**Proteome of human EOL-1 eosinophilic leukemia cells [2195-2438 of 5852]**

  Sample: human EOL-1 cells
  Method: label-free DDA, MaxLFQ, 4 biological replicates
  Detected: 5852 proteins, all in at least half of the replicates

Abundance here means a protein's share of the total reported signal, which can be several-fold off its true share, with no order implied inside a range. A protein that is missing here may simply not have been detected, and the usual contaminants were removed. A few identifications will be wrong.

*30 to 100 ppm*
  AATF
  ACADSB
  ACSL3
  ACY1
  AGL
  AGPAT5
  AKAP1
  ALDH1B1
  ALDH2
  AP3M1
  APAF1
  ARAP1
  ARF6
  ARFIP1
  ARIH1
  ARPC1A
  ATL2
  ATP5PF
  ATP6V0A2
  AUP1
  BCL2L13
  BPTF
  CC2D1A
  CD68
  CDK2
  CGGBP1
  CHAF1A
  CHD1
  CHID1
  CHMP2A
  CHMP7
  CLASP1
  CLPTM1
  COASY
  COMMD9
  COPZ1
  COQ8A
  CREG1
  CRNKL1
  CTBP2
  CUL5
  CWC15
  CYBA
  DAP
  DBR1
  DCAF1
  DCAF13
  DCAF7
  DCUN1D1
  DDX41
  DFFA
  DHX29
  DIABLO
  DIAPH2
  DIMT1
  DIS3L2
  DNAJB6
  DNAJC11
  DOHH
  DOK3
  DPM1
  DRG2
  DYNC1LI2
  EIF2AK2
  ELF1
  ELP2
  ELP3
  EMG1
  EML3
  ENY2
  EPN1
  ESF1
  EXOSC6
  EXOSC8
  FAM162A
  FIP1L1
  FLOT2
  FOCAD
  FRY
  FTO
  GABARAPL2
  GABPA
  GALNT7
  GCA
  GFUS
  GLYR1
  GMPPA
  GNA13
  GNL1
  GNL2
  GOLGA2
  GOLGA8R
  GOPC
  GPHN
  GRIPAP1
  GTF3C4
  GTF3C5
  HAGH
  HCK
  HECTD1
  HERC2
  HGS
  HTT
  IDH3G
  IFI16
  INTS13
  IREB2
  KPNA6
  KRR1
  KYAT3
  LACTB2
  LAIR1
  LAMTOR1
  LAMTOR5
  LARS2
  LAS1L
  LAT2
  LSM12
  MAP2K3
  MCCC1
  MESD
  MGST1
  MGST3
  MIX23
  MMUT
  MPP1
  MRPL1
  MRPL13
  MRPL14
  MRPL44
  MRPL49
  MRPS30
  MRPS34
  MRPS7
  MYG1
  MYH14
  NAA25
  NAGA
  NDRG3
  NDUFS6
  NDUFV2
  NEDD8
  NIBAN2
  NIPSNAP3A
  NMD3
  NMI
  NOL11
  NOP16
  NOP9
  NSDHL
  NUDT1
  NUP58
  P4HA1
  PAF1
  PALM2AKAP2
  PCF11
  PCYT2
  PHKB
  PHRF1
  PLD4
  PMM2
  POLA1
  POLE3
  PPIL4
  PPP1R14B
  PPP4R3A
  PREB
  PRIM1
  PRKAA1
  PRPF38B
  PRRC1
  PSMF1
  RAB11B
  RAB44
  RABGGTA
  RABL6
  RAC1
  RALA
  RANBP9
  RASGRP2
  RCOR1
  RECQL5
  RMC1
  RNASEH2C
  RNMT
  RNPS1
  RPP30
  RRP7A
  RTF2
  SBNO1
  SCAF4
  SEC24B
  SEH1L
  SERPINB2
  SH3GL1
  SIPA1
  SKIC2
  SLC1A4
  SLC4A1AP
  SLFN11
  SMARCB1
  SMPD4
  SPCS3
  SPTLC1
  SSR3
  SSU72
  STAMBP
  STAT2
  STAT5A
  STMN2
  STXBP3
  SUGP2
  SYNE1
  TARS2
  TBC1D5
  TELO2
  TERF2IP
  TFG
  TFIP11
  TIMM9
  TLR2
  TMCO1
  TNFAIP8
  TONSL
  TRAPPC3
  TRMT1L
  TRMT6
  TSG101
  TUBB6
  UBLCP1
  UBQLN1
  UBXN4
  UFM1
  UTP18
  UTP4
  VAPB
  WDR26
  WDR75
  WIZ
  WNK1
  ZC3H14
  ZC3H18
  ZC3H7A
  ZNF598